Kat7 – Histone acetyltransferase KAT7, Mus musculus [Q5SVQ0]

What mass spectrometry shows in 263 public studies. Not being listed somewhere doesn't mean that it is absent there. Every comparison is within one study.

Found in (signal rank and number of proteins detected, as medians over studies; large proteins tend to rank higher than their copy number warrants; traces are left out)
  MH22a cells	no. 710 of 6300 (1 study)
  orthotopic ovarian tumor	no. 310 of 930 (1 study)
  E0771 cells	no. 1200 of 6000 (1 study)
  gastruloids	no. 1200 of 5000 (1 study)
  cancer-associated fibroblasts	no. 1400 of 5500 (1 study)
  pluripotent stem cells	no. 1600 of 7000 (1 study)
  B cells	no. 1600 of 6800 (2 studies, 1300 to 1900)
  spermatocytes	no. 1700 of 7000 (1 study)
  spermatogonia	no. 1600 of 5900 (2 studies)
  lung tumor	no. 1500 of 4400 (1 study)
  embryonic stem cells	no. 1600 of 5000 (24 studies, middle half 1200 to 2100)
  blood progenitor cells	no. 2100 of 8300 (1 study)
  CGR8 cells	no. 1800 of 6000 (1 study)
  activated B cells	no. 2100 of 7800 (2 studies, 2000 to 2200)
  naive CD8+ T cells	no. 1600 of 4700 (2 studies, 1300 to 2000)
  spleen B cells	no. 1900 of 5900 (2 studies, 1400 to 2400)
  tail tendon	no. 1300 of 2300 (1 study)
  Neuro-2a cells	no. 2200 of 6900 (3 studies, 2100 to 2900)
  activated CD4+ T cells	no. 1800 of 4600 (2 studies, 1700 to 1900)
  embryo	no. 2000 of 5700 (1 study)
  spinal cord stem cell cultures	no. 1900 of 4900 (1 study)
  Hoxb8-FL cells	no. 1400 of 2600 (1 study)
  glomeruli	no. 2800 of 9700 (1 study)
  bone marrow inflammatory monocytes	no. 2300 of 6700 (1 study)
  lineage-negative bone marrow cells	no. 1800 of 4000 (1 study)
  head	no. 2200 of 5800 (1 study)
  round spermatids	no. 2300 of 6100 (2 studies, 2200 to 2300)
  spinal cord neural stem cells	no. 2200 of 5400 (1 study)
  ML-1 cells	no. 2500 of 7000 (1 study)
  posterior presomitic mesoderm	no. 2600 of 7400 (1 study)
  anterior presomitic mesoderm	no. 2600 of 7500 (1 study)
  CD8+ T cells	no. 2500 of 6700 (12 studies, middle half 2200 to 3000)
  lymph node T cells	no. 2600 of 7000 (1 study)
  marginal zone B cells	no. 2200 of 4900 (1 study)
  splenic marginal zone B cells	no. 2200 of 4900 (1 study)
  T cells	no. 2400 of 6100 (3 studies, 1900 to 2400)
  preMegE bone marrow progenitors	no. 2000 of 4200 (1 study)
  GT1-7 cells	no. 2000 of 4200 (1 study)
  naive CD4+ T cells	no. 2000 of 4200 (2 studies, 1800 to 2300)
  Th17 cells	no. 2500 of 6000 (1 study)
  MutuDC cells	no. 2500 of 6400 (1 study)
  testis	no. 2700 of 7200 (5 studies, 2500 to 4100)
  immortalized bone marrow-derived macrophages	no. 2300 of 5100 (1 study)
  CD4+ T cells	no. 2700 of 7100 (7 studies, 1800 to 3200)
  lung adenocarcinoma cells	no. 2400 of 5500 (1 study)
  hematopoietic progenitor cells	no. 2600 of 6600 (1 study)
  forebrain excitatory neurons	no. 2200 of 4700 (1 study)
  preCFU-E bone marrow progenitors	no. 2200 of 4400 (1 study)
  somites	no. 2900 of 7500 (1 study)
  mIMCD-3 cells	no. 2400 of 5100 (2 studies, 2000 to 2800)
  blood basophils	no. 2000 of 3700 (1 study)
  NSC-34 cells	no. 2700 of 6300 (1 study)
  IMG microglial cells	no. 3000 of 7700 (2 studies, 2800 to 3300)
  neural stem cells	no. 2700 of 6200 (2 studies, 1600 to 3800)
  B16-F10 cells	no. 3000 of 7400 (1 study)
  MEF cells	no. 2500 of 5100 (1 study)
  AML cells	no. 2600 of 5600 (1 study)
  ovary	no. 2700 of 5900 (1 study)
  inhibitory forebrain neurons	no. 2200 of 3800 (1 study)
  Th2 cells	no. 3000 of 7200 (2 studies, 1900 to 4200)
  peritoneal exudate cells	no. 2500 of 4700 (1 study)
  embryo head	no. 3100 of 7400 (1 study)
  Ba/F3 cells	no. 2700 of 5300 (2 studies, 2400 to 2900)
  blastocyst	no. 2700 of 5200 (2 studies, 2600 to 2800)
  cytotoxic T cells	no. 3000 of 6600 (5 studies, 2900 to 3400)
  cortical neurons (Mus musculus with West Nile virus)	no. 2600 of 4800 (1 study)
  pancreas	no. 3400 of 7900 (1 study)
  fibroblasts	no. 3000 of 6400 (2 studies, 2600 to 3500)
  hepatoma cells	no. 3600 of 8600 (1 study)
  LM3 cells	no. 2900 of 5800 (1 study)
  NIH-3T3 cells	no. 3100 of 6200 (4 studies, 2500 to 3900)
  thymus	no. 3500 of 7900 (2 studies, 2700 to 4400)
  J774A.1 cells	no. 3100 of 5900 (1 study)
  bone marrow pro/pre-B cells	no. 2600 of 4200 (1 study)
  N9 microglia	no. 3200 of 6300 (1 study)
  embryonic fibroblasts	no. 3200 of 6400 (14 studies, middle half 2500 to 4000)
  kidney medullary cells	no. 2600 of 4200 (1 study)
  T-cell blasts	no. 2600 of 4100 (1 study)
  microglia	no. 3400 of 7000 (5 studies, 2300 to 3600)
  mast cells	no. 3300 of 6600 (1 study)
  fetal liver HSPCs	no. 2500 of 3800 (1 study)
  natural killer cells	no. 2700 of 4600 (2 studies, 2600 to 2900)
  bone marrow monocytes	no. 2700 of 4200 (1 study)
  pancreatic cancer organoids	no. 3000 of 5100 (1 study)
  CLU177 cells	no. 2700 of 4100 (1 study)
  bone marrow neutrophils	no. 2700 of 4200 (1 study)
  C2C12 cells	no. 3600 of 7200 (1 study)
  cortical neurons	no. 3200 of 5800 (4 studies, 2400 to 5100)
  podocytes	no. 3700 of 7400 (1 study)
  glomerular endothelial cells	no. 2700 of 4000 (1 study)
  BV-2 cells	no. 3400 of 6200 (3 studies, 3300 to 4800)
  colon epithelium (Mus musculus with Citrobacter rodentium)	no. 3400 of 6300 (1 study)
  brain endothelial cells	no. 3700 of 7200 (1 study)
  Pfa1 cells	no. 2800 of 4100 (1 study)
  neural retina	no. 3500 of 6200 (2 studies, 3300 to 3600)
  retina	no. 3400 of 5800 (3 studies, 2900 to 4600)
  peritoneal macrophages	no. 3700 of 6800 (1 study)
  pancreatic epithelial cells	no. 3300 of 5400 (1 study)
  γδT17 cells	no. 3500 of 6100 (1 study)
  mammary xenograft tumor (Homo sapiens with Mus musculus)	no. 4100 of 8100 (1 study)
  colon epithelial cells	no. 3600 of 6200 (2 studies, 2900 to 4300)
  pancreatic islets	no. 4200 of 8400 (3 studies, 4000 to 4800)
  muscle stem cells	no. 3500 of 5900 (2 studies, 3300 to 3800)
  spinal cord macrophages	no. 4200 of 8400 (1 study)
  intestinal organoids	no. 3400 of 5300 (2 studies, 3100 to 3700)
  small cell lung cancer cells	no. 3500 of 5700 (1 study)
  primary myoblasts	no. 3600 of 6000 (1 study)
  neocortex	no. 3400 of 5100 (1 study)
  LLC cells	no. 3500 of 5500 (1 study)
  forebrain	no. 4100 of 7600 (1 study)
  lung	no. 4300 of 8200 (6 studies, 1900 to 5500)
  kidney tubules	no. 3600 of 5600 (1 study)
  brain	no. 4800 of 9700 (2 studies, 4700 to 4800)
  activated splenocytes	no. 3500 of 5000 (1 study)
  bone marrow-derived macrophages	no. 4100 of 7100 (4 studies, 3100 to 5400)
  liver sinusoidal endothelial cells	no. 4000 of 6500 (1 study)
  splenic red pulp macrophages	no. 4000 of 6400 (1 study)
  intestinal epithelial cells	no. 4300 of 7300 (1 study)
  spleen	no. 4500 of 8100 (7 studies, 3100 to 5300)
  cerebellum	no. 4100 of 6600 (3 studies, 3700 to 4300)
  paw skin	no. 4300 of 6900 (2 studies, 4200 to 4400)
  blood myeloid cells	no. 4000 of 6000 (1 study)
  Hepa 1-6 cells	no. 4600 of 7800 (1 study)
  kidney glomerulus	no. 4900 of 8800 (1 study)
  liver	no. 4500 of 7300 (7 studies, 4200 to 7100)
  RAW264.7 cells	no. 4300 of 6200 (1 study)
  femur	no. 4300 of 6200 (1 study)
  hippocampus	no. 4800 of 7300 (3 studies, 4700 to 4900)
  forearm bone	no. 4500 of 6400 (1 study)
  cultured microglia	no. 4700 of 7000 (1 study)
  intestine	no. 5000 of 7800 (2 studies, 4600 to 5300)
  pancreatic cancer cells	no. 4800 of 7100 (1 study)
  colon	no. 5400 of 8800 (3 studies, 5200 to 6300)
  kidney	no. 5000 of 7400 (5 studies, 3300 to 6600)
  visceral adipose tissue	no. 5600 of 8700 (1 study)
  subcutaneous adipose tissue	no. 5600 of 8700 (1 study)
  thoracic aorta	no. 5400 of 7900 (1 study)
  MIN6 cells	no. 5700 of 8300 (1 study)

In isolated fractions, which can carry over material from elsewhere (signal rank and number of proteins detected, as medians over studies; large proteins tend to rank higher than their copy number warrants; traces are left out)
  embryonic stem cells, mitotic chromosomes	no. 220 of 3100 (1 study)
  early differentiated embryonic stem cells, chromatin	no. 460 of 4200 (1 study)
  embryonic stem cells, chromatin	no. 440 of 3500 (5 studies, 400 to 460)
  embryonic stem cells, nucleus	no. 640 of 4900 (2 studies, 570 to 710)
  epiblast stem cells, chromatin	no. 640 of 4000 (1 study)
  pachytene/diplotene/diakinesis spermatocytes, chromatin	no. 460 of 2000 (1 study)
  pluripotent stem cells, chromatin	no. 800 of 5600 (1 study)
  brain, pericentric heterochromatin	no. 570 of 2800 (1 study)
  forebrain excitatory neurons, nucleus	no. 600 of 2100 (1 study)
  C2C12 cells, nucleus	no. 1300 of 5800 (1 study)
  stem cells, chromatin	no. 1300 of 4600 (1 study)
  bone marrow, membranes	no. 2000 of 8900 (1 study)

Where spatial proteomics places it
  nucleus	RAW264.7 cells
  nuclear chromatin	E14TG2a cells
  chromatin	E14TG2a cells

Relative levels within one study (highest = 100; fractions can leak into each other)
  blastocyst 100, morula 38, MII oocytes 30, late 1-cell embryo 30, down to late 2-cell embryo 13
  microglia 100, BV-2 cells 15, cultured microglia 14
  fractions of neural stem cells: nucleus 100, whole 19, cytosol 17

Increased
  rapamycin vs no rapamycin, both with anti-IgM + anti-CD40 + IL-4, in primary B cells from mouse lymph nodes, activated in culture: 1.6x (n=3)
  CYLD-deficient vs wild-type, day 4 of reprogramming, in mouse embryonic fibroblasts and early iPSC colonies during reprogramming with Yamanaka factors: 1.5x (n=3)
  GLP-1RA vs vehicle, in hypothalamus of male diet-induced obese C57BL/6J mice: 1.7x (n=5)
  LPS (6 h) vs untreated, in immortalized mouse macrophages (wild type): 2.5x (n=3)
  LPS (24 h) vs untreated, in MARCKS knockout cells, in immortalized mouse macrophages with CRISPR MARCKS knockout: 3.6x (n=3)
  NHWD870 (4 mg/kg, 3 weeks) vs untreated, in testis of six-week-old male C57 mice: 1.5x (n=3)

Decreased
  activated vs naive, in primary B cells from mouse lymph nodes: 1.7x (n=3)
  LPS and IL-4 (24 h) vs naive, in CD19+ B cells sorted from lymph nodes of adult C57BL/6 mice: 1.5x (n=3)
  TLR9 ligand added vs none, in wild-type B cells stimulated with anti-IgM and anti-CD40, in splenic CD23+ B cells from mice, purified and stimulated in vitro: 1.4x (n=4)
  TLR9 ligand added vs none, in Rock1 knockout B cells stimulated with anti-IgM and anti-CD40, in splenic CD23+ B cells from mice, purified and stimulated in vitro: 1.5x (n=4)
  anti-IgM (40 h) vs naive, in B cells purified from lymph nodes of adult C57BL/6 mice: 1.5x (n=3)
  72 h of epiblast-like cell induction vs untreated, in mouse embryonic stem cells (E14TG2a) differentiated towards epiblast-like cells: 1.5x (n=4)
  48 h vs 0 h, in mouse embryonic stem cell-derived gastruloids: 1.6x (n=3)
  96 h vs 0 h, in mouse embryonic stem cell-derived gastruloids: 1.5x (n=3)
  differentiated enterocyte-like state (Wnt inhibition with IWP-2) vs crypt-like state (Wnt stimulation with CHIR99021), in mini-gut organoids grown from mouse Lgr5+ intestinal stem cells in Matrigel: 1.5x (n=3)
  4 weeks vs 1 week of age, in kidney of C57BL/6J mice: 1.8x (n=10)
  Neisseria OMVs (50 µg/mL, 24 h) vs PBS, in mouse macrophages in culture: 2.1x (n=3)
  LPS (100 ng/ml, 24 h) vs untrained, in macrophages differentiated in culture from mouse Hoxb8 progenitors with M-CSF: 1.6x (n=4)
  IgE, IL-4 and IL-33 vs untreated, in cultured primary mouse mast cells: 1.7x (n=4)
  Cln3Δex7/8 homozygous vs control, at 12 months of age, in acutely isolated (CD11b MACS) microglia from mice: 1.6x (n=4)
  postnatal day 5 vs day 2, in oocytes isolated from mouse ovaries: 3.3x (n=6)
  beta-cell Vps41 knockout vs floxed control, in pancreatic islets of female mice: 1.5x (n=3)
  imiquimod with vehicle gel vs vehicle gel only, in back skin of adult mice: 1.5x (n=6)

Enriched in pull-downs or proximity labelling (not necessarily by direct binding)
  HA-IKZF1 wild-type pull-down vs control cells pull-down, in anti-HA pull-downs from mouse B3 pre-B cells: 20x (n=3)
  flow-sorted mitotic chromosomes vs mitotic lysate pellet, in mitotic lysate pellet of metaphase-arrested mouse E14Tg2a embryonic stem cells: 5.4x (n=3)
  Smarca5-FLAG pull-down vs untagged wild-type control pull-down, in anti-FLAG pull-downs from nuclear lysates of mouse embryonic stem cells: 2.2x (n=3)
  ADNP-Avi-3xFLAG pull-down vs untagged control, in streptavidin pull-downs from mouse embryonic stem cells: quantified only in ADNP bait (n=3)
  BRD2 (anti-mAID) pull-down vs IgG control, in anti-mAID pull-downs from nuclear extracts of mouse embryonic stem cells with endogenous BRD2-mAID-V5: quantified only in BRD2 pull-down (n=3)
  BMAL1 pull-down vs IgG control, ZT10, in chromatin immunoprecipitates from formaldehyde-crosslinked lung of C57BL/6N mice: 3.2x (n=3)
  FLAG-Trnp1 pull-down vs untagged Trnp1 control, in anti-FLAG pull-downs from nuclear extracts of mouse P19 cells expressing Trnp1: 3.3x (n=3)

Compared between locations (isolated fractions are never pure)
  nuclear extract vs cytosolic fraction, in fractions of E14 mouse embryonic stem cells: quantified only in Nuclear extract (n=2)
  BFP-positive vs reporter-negative cells, in FACS-sorted cells from mouse embryonic stem cell-derived gastruloids: 2.3x higher (n=3)
  pericentric heterochromatin vs whole nuclei, liver, in Mus musculus liver: 18x higher (n=3)
  nucleus vs whole cell input, in mouse neural stem cells: 5.3x higher (n=4)
  nucleus vs cytosol, in mouse neural stem cells: 5.9x higher (n=4)

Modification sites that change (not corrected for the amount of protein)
  S101 phosphorylation (Q5SVQ0): insulin (100 nM, 10 min) vs no insulin, in MPQ-treated cells, in mouse 3T3-L1 adipocytes differentiated in culture: 2.6x higher (n=4)
  S102 phosphorylation (Q5SVQ0): insulin (100 nM, 10 min) vs no insulin, in MPQ-treated cells, in mouse 3T3-L1 adipocytes differentiated in culture: 3.5x higher (n=4)
  S102 phosphorylation (Q5SVQ0): Ybx1 shRNA knockdown vs non-targeting shRNA, in mouse Ba/F3 pro-B cells expressing JAK2 V617F: 1.5x higher (n=4)
  S104 phosphorylation (Q5SVQ0): chronic insulin vs untreated, both insulin-stimulated, in mouse 3T3-L1 adipocytes differentiated in culture: 2.1x lower (n=4)
  S104 phosphorylation (Q5SVQ0): day 3 vs day 1 after plating, Erk1 R84S, in mouse NIH3T3 cell clones stably expressing human Erk1: 2.5x higher (n=3)
  S113 phosphorylation (Q5SVQ0): EPO vs untreated, wild-type JAK2, in mouse Ba/F3 pro-B cells expressing JAK2: 2.8x higher (n=4)
  S12 phosphorylation (Q5SVQ0): quizartinib (24 h) vs untreated, in mouse Ba/F3 cells expressing FLT3-ITD with the insertion in the juxtamembrane domain: 2.8x lower (n=4)
  S126 phosphorylation (Q5SVQ0): 72 h of epiblast-like cell induction vs untreated, in mouse embryonic stem cells (E14TG2a) differentiated towards epiblast-like cells: 2.2x higher (n=4)
  S137 phosphorylation (Q5SVQ0): 6 h of epiblast-like cell induction vs untreated, in mouse embryonic stem cells (E14TG2a) differentiated towards epiblast-like cells: 3.7x lower (n=4)
  S138 phosphorylation (Q5SVQ0): ruxolitinib and EPO vs EPO alone, wild-type JAK2, in mouse Ba/F3 pro-B cells expressing JAK2: 1.9x higher (n=4)
  S138 phosphorylation (Q5SVQ0): 6 h of epiblast-like cell induction vs untreated, in mouse embryonic stem cells (E14TG2a) differentiated towards epiblast-like cells: 3.7x lower (n=4)
  S160 phosphorylation (Q5SVQ0): 72 h of epiblast-like cell induction vs untreated, in mouse embryonic stem cells (E14TG2a) differentiated towards epiblast-like cells: 3.6x lower (n=4)
  S169 phosphorylation (Q5SVQ0): insulin (100 nM, 10 min) vs no insulin, in MPQ-treated cells, in mouse 3T3-L1 adipocytes differentiated in culture: 2.1x lower (n=4)
  S52 phosphorylation (Q5SVQ0): insulin stimulation vs no insulin, both untreated, in 3T3-L1 adipocytes differentiated in culture from fibroblasts: 6.2x higher (n=4)
  S52 phosphorylation (Q5SVQ0): insulin (100 nM, 10 min) vs no insulin, in control cells, in mouse 3T3-L1 adipocytes differentiated in culture: quantified only in control insulin (n=6)
  S52 phosphorylation (Q5SVQ0): insulin (100 nM, 10 min) vs no insulin, in MPQ-treated cells, in mouse 3T3-L1 adipocytes differentiated in culture: quantified only in MPQ insulin (n=4)
  S52 phosphorylation (Q5SVQ0): ruxolitinib and EPO vs EPO alone, wild-type JAK2, in mouse Ba/F3 pro-B cells expressing JAK2: 1.9x lower (n=4)
  S52 phosphorylation (Q5SVQ0): MEK inhibitor vs DMSO, in mouse Ba/F3 pro-B cells expressing JAK2 V617F: 3.1x lower (n=4)
  S52 phosphorylation (Q5SVQ0): quizartinib (1.5 h) vs untreated, in mouse Ba/F3 cells expressing FLT3-ITD with the insertion in the juxtamembrane domain: 3.2x lower (n=4)
  S52 phosphorylation (Q5SVQ0): quizartinib (24 h) vs untreated, in mouse Ba/F3 cells expressing FLT3-ITD with the insertion in the juxtamembrane domain: 3x lower (n=4)
  S52 phosphorylation (Q5SVQ0): HBSS starvation (1 h) vs fed DMEM, in ULK1-re-expressing cells, in ULK1/ULK2 double knockout mouse embryonic fibroblasts: 1.6x lower (n=5)
  S54 phosphorylation (Q5SVQ0): ruxolitinib and EPO vs EPO alone, wild-type JAK2, in mouse Ba/F3 pro-B cells expressing JAK2: 1.7x lower (n=4)
  S59 phosphorylation (Q5SVQ0): JAK2 V617F vs wild-type JAK2, both untreated, in mouse Ba/F3 pro-B cells expressing JAK2: 2.1x lower (n=4)
  S59 phosphorylation (Q5SVQ0): pilocarpine-induced status epilepticus vs mock treatment, both 4 h after, diazepam given to both, in hippocampus of adult male C57BL/6N mice: 1.6x lower (n=4)
  S59 phosphorylation (Q5SVQ0): 32 °C vs 37 °C, both in 350 mOsm/l medium, in quiescent primary lung fibroblasts from mice, grown to confluence in culture: 1.7x higher (n=2)
  S64 phosphorylation (UID35665): 0.1 Gy X-rays vs unirradiated, 0.5 h after irradiation, in mouse IB10 embryonic stem cells: 1.9x lower (n=6)
  S66 phosphorylation (Q5SVQ0): etoposide (0.5 µM, 4 h) vs untreated, in mouse embryonic stem cells grown in SILAC medium: 2.5x higher (n=2)
  S80 phosphorylation (UID106390): 1 Gy X-rays vs unirradiated, 4 h after irradiation, in mouse IB10 embryonic stem cells: 1.6x higher (n=6)
  S82 phosphorylation (Q5SVQ0): EPO vs untreated, wild-type JAK2, in mouse Ba/F3 pro-B cells expressing JAK2: 1.9x higher (n=4)
  T87 phosphorylation (Q5SVQ0): JAK2 V617F vs wild-type JAK2, both untreated, in mouse Ba/F3 pro-B cells expressing JAK2: 1.6x higher (n=4)
  T90 phosphorylation (Q5SVQ0): HBSS starvation (1 h) vs fed DMEM, in ULK1-re-expressing cells, in ULK1/ULK2 double knockout mouse embryonic fibroblasts: 1.5x lower (n=5)
  T90 phosphorylation (Q5SVQ0): day 3 vs day 1 after plating, Erk1 R84H, in mouse NIH3T3 cell clones stably expressing human Erk1: 3.5x lower (n=3)
  T90 phosphorylation (Q5SVQ0): BVD-523 vs no inhibitor, Erk1 R84S, day 3, in mouse NIH3T3 cell clones stably expressing human Erk1: 2.7x lower (n=3)